## Dhx15 (ATP-dependent RNA helicase DHX15), Mus musculus [O35286] (entries 1 to 225 of 451)

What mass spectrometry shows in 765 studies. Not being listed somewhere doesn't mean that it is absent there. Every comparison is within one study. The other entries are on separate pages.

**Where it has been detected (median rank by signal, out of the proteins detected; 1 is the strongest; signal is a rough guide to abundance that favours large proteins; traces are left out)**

• mammary xenograft tumor (Homo sapiens with Mus musculus) | rank 74 of 8100 (1 study)
• activated CD4+ T cells | rank 68 of 4600 (2 studies, 63 to 73)
• inhibitory forebrain neurons | rank 110 of 3800 (1 study)
• naive CD4+ T cells | rank 120 of 3500 (4 studies, 49 to 260)
• retinal progenitor cells | rank 140 of 4700 (1 study)
• spleen B cells | rank 170 of 5900 (2 studies, 150 to 190)
• spinal cord stem cell cultures | rank 160 of 4900 (1 study)
• dendritic cells | rank 53 of 560 (1 study)
• ML-1 cells | rank 190 of 7000 (1 study)
• kidney medullary cells | rank 150 of 4200 (1 study)
• KP-1 cells | rank 140 of 3600 (1 study)
• naive CD8+ T cells | rank 170 of 4700 (2 studies, 110 to 220)
• induced regulatory T cells | rank 150 of 3800 (1 study)
• CGR8 cells | rank 200 of 6000 (1 study)
• B16-F10 cells | rank 240 of 7400 (1 study)
• somites | rank 240 of 7500 (1 study)
• lymph node T cells | rank 240 of 7000 (1 study)
• E0771 cells | rank 220 of 6000 (1 study)
• anterior presomitic mesoderm | rank 250 of 7500 (1 study)
• spermatogonia | rank 230 of 5900 (2 studies, 100 to 350)
• Th2 cells | rank 250 of 7200 (2 studies, 120 to 380)
• embryo head | rank 260 of 7400 (1 study)
• forebrain excitatory neurons | rank 210 of 4700 (1 study)
• MH22a cells | rank 240 of 6300 (1 study)
• bone marrow pro/pre-B cells | rank 200 of 4200 (1 study)
• muscle satellite cells | rank 160 of 2700 (1 study)
• B cells | rank 250 of 6000 (3 studies, 210 to 430)
• cortical neurons (Mus musculus with West Nile virus) | rank 220 of 4800 (1 study)
• B16 cells | rank 240 of 5600 (1 study)
• posterior presomitic mesoderm | rank 280 of 7400 (1 study)
• activated B cells | rank 300 of 7800 (2 studies, 230 to 360)
• AML cells | rank 260 of 5600 (1 study)
• LLC cells | rank 260 of 5500 (1 study)
• blood progenitor cells | rank 330 of 8300 (1 study)
• spermatocytes | rank 300 of 7000 (1 study)
• pluripotent stem cells | rank 310 of 7000 (1 study)
• cancer-associated fibroblasts | rank 270 of 5500 (1 study)
• marginal zone B cells | rank 270 of 4900 (1 study)
• splenic marginal zone B cells | rank 270 of 4900 (1 study)
• LM3 cells | rank 300 of 5800 (1 study)
• NSC-34 cells | rank 320 of 6300 (1 study)
• spinal cord neural stem cells | rank 290 of 5400 (1 study)
• T-cell blasts | rank 260 of 4100 (1 study)
• activated splenocytes | rank 290 of 5000 (1 study)
• colon epithelium (Mus musculus with Citrobacter rodentium) | rank 320 of 6300 (1 study)
• dorsal root ganglion macrophages | rank 180 of 1900 (1 study)
• MutuDC cells | rank 340 of 6400 (1 study)
• lineage-negative bone marrow cells | rank 270 of 4000 (1 study)
• T cells | rank 310 of 5100 (4 studies, 200 to 630)
• gastruloids | rank 310 of 5000 (1 study)
• bone marrow inflammatory monocytes | rank 360 of 6700 (1 study)
• neocortex | rank 320 of 5100 (1 study)
• fibroblasts | rank 360 of 6400 (2 studies, 270 to 440)
• Hoxb8-FL cells | rank 230 of 2600 (1 study)
• cytotoxic T cells | rank 370 of 6600 (5 studies, 360 to 460)
• MEF cells | rank 330 of 5100 (1 study)
• alveolar type 2 cells | rank 280 of 3700 (1 study)
• thymus | rank 420 of 7800 (3 studies, 260 to 580)
• lung neutrophils | rank 300 of 4000 (2 studies, 160 to 450)
• CD8+ T cells | rank 400 of 6500 (15 studies, middle half 230 to 530)
• preosteoclasts | rank 370 of 5600 (1 study)
• cortical cultures (Mus musculus with Human alphaherpesvirus 1) | rank 320 of 4100 (1 study)
• head | rank 380 of 5800 (1 study)
• neural stem cells | rank 300 of 3600 (4 studies, 240 to 540)
• Y1 cells | rank 300 of 3400 (1 study)
• natural killer cells | rank 340 of 4600 (2 studies, 250 to 430)
• CD4+ T cells | rank 400 of 6100 (9 studies, middle half 190 to 480)
• preCFU-E bone marrow progenitors | rank 340 of 4400 (1 study)
• preMegE bone marrow progenitors | rank 350 of 4200 (1 study)
• mIMCD-3 cells | rank 390 of 5100 (2 studies, 360 to 420)
• N9 microglia | rank 440 of 6300 (1 study)
• NCU10K cells | rank 340 of 3600 (1 study)
• lung tumor | rank 400 of 5000 (2 studies, 100 to 690)
• KPK cells | rank 340 of 3700 (1 study)
• BMA3.1A7 cells | rank 420 of 5500 (1 study)
• spleen T cells | rank 330 of 3300 (1 study)
• CLU177 cells | rank 360 of 4100 (1 study)
• neural progenitor cells | rank 280 of 2400 (3 studies, 100 to 380)
• tail tendon | rank 280 of 2300 (1 study)
• Ba/F3 cells | rank 400 of 4900 (3 studies, 220 to 400)
• muscle stem cells | rank 440 of 5900 (2 studies, 260 to 630)
• iKras PDAC cells | rank 420 of 5100 (1 study)
• glomeruli | rank 580 of 9700 (1 study)
• embryonic stem cells | rank 420 of 4900 (26 studies, middle half 360 to 520)
• round spermatids | rank 470 of 6100 (2 studies, 360 to 580)
• bone marrow neutrophils | rank 370 of 3700 (4 studies, 270 to 810)
• lung adenocarcinoma cells | rank 450 of 5500 (1 study)
• lung tumor-derived cells | rank 260 of 1800 (1 study)
• small cell lung cancer cells | rank 480 of 5700 (1 study)
• hepatoma cells | rank 580 of 8600 (1 study)
• neural retina | rank 500 of 6200 (2 studies, 420 to 580)
• lung fibroblasts | rank 540 of 7100 (1 study)
• kidney glomerulus | rank 600 of 8800 (1 study)
• splenic CD4+ T cells | rank 270 of 1700 (1 study)
• liver sinusoidal endothelial cells | rank 540 of 6500 (1 study)
• J774A.1 cells | rank 380 of 3200 (2 studies, 260 to 490)
• granulosa cells | rank 380 of 3200 (1 study)
• leukemia stem cells | rank 520 of 6100 (2 studies, 510 to 530)
• neuroblastoma tumor | rank 620 of 8200 (2 studies, 600 to 640)
• primary myoblasts | rank 480 of 5000 (2 studies, 350 to 620)
• immortalized bone marrow-derived macrophages | rank 460 of 4400 (5 studies, 300 to 1000)
• blood basophils | rank 420 of 3700 (1 study)
• liver endothelial cells | rank 460 of 4100 (1 study)
• IMG microglial cells | rank 630 of 7700 (2 studies, 590 to 670)
• γδT17 cells | rank 560 of 6100 (1 study)
• ovary | rank 600 of 6900 (2 studies, 310 to 890)
• spleen | rank 560 of 6100 (13 studies, middle half 440 to 690)
• bone marrow monocytes | rank 460 of 4100 (1 study)
• RAW264.7 cells (Mus musculus with Streptococcus suis) | rank 390 of 2800 (1 study)
• podocytes | rank 550 of 5500 (2 studies, 460 to 640)
• mast cells | rank 600 of 6600 (1 study)
• Neuro-2a cells | rank 540 of 5200 (4 studies, 420 to 730)
• cortical thymic epithelial cells | rank 410 of 2900 (1 study)
• colon epithelial cells | rank 520 of 4700 (5 studies, 380 to 890)
• blood myeloid cells | rank 590 of 6000 (1 study)
• hematopoietic stem cells | rank 300 of 1500 (3 studies, 250 to 550)
• peritoneal mast cells | rank 530 of 4700 (1 study)
• forebrain | rank 670 of 7600 (1 study)
• spinal cord macrophages | rank 710 of 8400 (1 study)
• RAW264.7 cells | rank 490 of 3800 (6 studies, 330 to 1100)
• pre-B cells | rank 430 of 3000 (2 studies, 320 to 550)
• cortical neurons | rank 560 of 4900 (9 studies, middle half 390 to 960)
• alveolar macrophages | rank 510 of 4000 (1 study)
• cardiac endothelial cells | rank 390 of 2100 (1 study)
• hematopoietic progenitor cells | rank 680 of 6600 (1 study)
• embryonic fibroblasts | rank 590 of 4800 (26 studies, middle half 390 to 790)
• osteoclasts | rank 500 of 3400 (1 study)
• Th17 cells | rank 570 of 4600 (2 studies, 380 to 770)
• glomerular endothelial cells | rank 540 of 4000 (1 study)
• colon (Mus musculus with Citrobacter rodentium) | rank 590 of 4700 (1 study)
• Hoxb8 progenitor cells | rank 600 of 4800 (1 study)
• skin fibroblasts | rank 640 of 5400 (1 study)
• intestinal epithelial cells | rank 750 of 7300 (1 study)
• NIH-3T3 cells | rank 590 of 4300 (9 studies, middle half 460 to 630)
• mini-oocytes | rank 700 of 6000 (1 study)
• pericytes | rank 640 of 5000 (1 study)
• mammary tumor cells | rank 480 of 2800 (2 studies, 380 to 580)
• peritoneal exudate cells | rank 630 of 4700 (1 study)
• cortical GFP-negative cells | rank 580 of 3900 (2 studies, 310 to 840)
• BV-2 cells | rank 720 of 6000 (5 studies, 520 to 980)
• retina | rank 570 of 3800 (14 studies, middle half 350 to 810)
• rod photoreceptors | rank 300 of 1100 (1 study)
• RIL-175 cells | rank 410 of 1900 (1 study)
• distal colon | rank 730 of 6000 (1 study)
• testis | rank 710 of 5500 (8 studies, middle half 430 to 910)
• pancreatic cancer organoids | rank 690 of 5100 (1 study)
• microglia | rank 720 of 5600 (10 studies, middle half 440 to 1100)
• immortalized macrophages | rank 570 of 3400 (2 studies, 310 to 820)
• EpH4 cells | rank 420 of 1800 (1 study)
• mesangial cells | rank 590 of 3500 (1 study)
• proximal colon | rank 770 of 5900 (1 study)
• fetal liver HSPCs | rank 620 of 3800 (1 study)
• AML12 cells | rank 640 of 4100 (3 studies, 320 to 940)
• sublingual gland | rank 630 of 3900 (1 study)
• cardiac outflow tract | rank 800 of 6200 (1 study)
• bEnd.3 cells | rank 740 of 5300 (2 studies, 650 to 830)
• dentate gyrus granule cell layer | rank 620 of 3700 (1 study)
• pancreatic cancer cells | rank 860 of 7100 (1 study)
• forepaw | rank 610 of 3500 (1 study)
• reprogrammed hepatocytes | rank 640 of 3800 (1 study)
• Paneth cells | rank 710 of 4600 (1 study)
• Pfa1 cells | rank 670 of 4100 (1 study)
• peritoneal macrophages | rank 880 of 6800 (1 study)
• embryonic cerebral cortex | rank 840 of 6200 (2 studies, 720 to 950)
• Pfa1 embryonic fibroblasts | rank 470 of 1900 (1 study)
• cone photoreceptors | rank 360 of 1100 (1 study)
• calvaria | rank 740 of 4600 (1 study)
• submandibular gland | rank 690 of 3900 (1 study)
• blastocyst | rank 720 of 4200 (5 studies, 630 to 1000)
• TtT/GF cells | rank 500 of 2000 (1 study)
• C2C12 cells | rank 880 of 6100 (2 studies, 600 to 1200)
• back skin | rank 680 of 3600 (1 study)
• jejunum | rank 770 of 4500 (4 studies, 730 to 2300)
• activated T cells | rank 540 of 2300 (1 study)
• Paneth cells (Mus musculus with Salmonella enterica) | rank 770 of 4600 (1 study)
• intestinal organoids | rank 780 of 4600 (3 studies, 440 to 970)
• cortical cultures | rank 600 of 2700 (2 studies, 530 to 670)
• splenic red pulp macrophages | rank 940 of 6400 (1 study)
• tenocytes | rank 920 of 6200 (1 study)
• nucleus pulposus | rank 770 of 4300 (1 study)
• lung | rank 900 of 5700 (19 studies, middle half 800 to 1300)
• J774A.1 cells (Mus musculus with Mycobacterium smegmatis) | rank 250 of 430 (1 study)
• type II pneumocytes | rank 480 of 1600 (1 study)
• small intestine epithelium | rank 790 of 4200 (2 studies, 760 to 820)
• cerebral microvessels | rank 580 of 2300 (1 study)
• bone marrow | rank 630 of 2600 (5 studies, 420 to 880)
• small intestine | rank 950 of 6000 (2 studies, 820 to 1100)
• primary neurons | rank 1200 of 9200 (1 study)
• pancreatic epithelial cells | rank 930 of 5400 (1 study)
• cultured microglia | rank 1100 of 7000 (1 study)
• paw skin | rank 1100 of 6900 (2 studies, 890 to 1200)
• cortical projection neurons | rank 490 of 1400 (1 study)
• MIN6 cells | rank 980 of 5600 (2 studies, 570 to 1400)
• lymph node fibroblastic reticular cells | rank 700 of 2800 (1 study)
• forearm bone | rank 1100 of 6400 (1 study)
• pancreatic islets | rank 1000 of 5900 (5 studies, 950 to 1200)
• prefrontal cortex | rank 1000 of 5600 (4 studies, 780 to 1400)
• cortical astrocytes | rank 850 of 3900 (2 studies, 820 to 880)
• hippocampal graft (Homo sapiens with Mus musculus) | rank 1200 of 7600 (1 study)
• gastric epithelial cells | rank 910 of 4400 (1 study)
• thalamus | rank 1300 of 8800 (1 study)
• large intestine | rank 1200 of 7300 (1 study)
• stomach | rank 1200 of 7700 (3 studies, 1100 to 1400)
• MPC3 cells | rank 710 of 2500 (1 study)
• lung endothelial cells | rank 420 of 900 (1 study)
• heart endothelial cells | rank 400 of 820 (1 study)
• brain endothelial cells | rank 790 of 3100 (7 studies, 390 to 1200)
• lens | rank 810 of 3100 (2 studies, 800 to 810)
• pelvis | rank 1100 of 6100 (1 study)
• C2C12 myoblasts | rank 610 of 1700 (1 study)
• femur | rank 1200 of 6200 (1 study)
• pancreas | rank 1200 of 7000 (3 studies, 810 to 1500)
• kidney | rank 1100 of 5200 (24 studies, middle half 680 to 1300)
• bone marrow-derived macrophages | rank 920 of 3600 (13 studies, middle half 510 to 970)
• cerebellum | rank 1100 of 5500 (9 studies, middle half 970 to 1400)
• colon tuft cells | rank 440 of 830 (1 study)
• thoracic aorta | rank 1400 of 7900 (1 study)
• GT1-7 cells | rank 950 of 3700 (1 study)
• Hoxb8-derived neutrophils | rank 970 of 3900 (1 study)
• colon | rank 920 of 3400 (11 studies, middle half 780 to 990)
• embryo | rank 1200 of 5400 (2 studies, 340 to 2000)
• macrophages | rank 1200 of 5500 (2 studies, 770 to 1600)
• cecum | rank 1100 of 4200 (1 study)
• abscess interface (Mus musculus with Staphylococcus aureus) | rank 770 of 2200 (1 study)
• ileum | rank 660 of 1600 (3 studies, 510 to 670)